# CL 16:1_16:1_16:1_18:2

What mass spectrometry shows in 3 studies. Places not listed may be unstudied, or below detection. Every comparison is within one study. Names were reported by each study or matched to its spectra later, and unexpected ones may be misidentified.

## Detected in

* A549 cells (Homo sapiens) | 1 study
* A549 cells (Homo sapiens with Rickettsia parkeri) | 1 study
* liver (Mus musculus) | 1 study
* liver tumor (Mus musculus) | 1 study

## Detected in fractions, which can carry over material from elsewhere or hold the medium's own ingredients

* HEK293T cells, mitochondria (Homo sapiens) | 1 study

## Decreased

* linoleic acid (50 µM, 72 h) vs BSA vehicle, in mitochondria-enriched fractions from human HEK293T cells expressing doxycycline-induced NDUFA1-EGFP: 2.7× (n=6)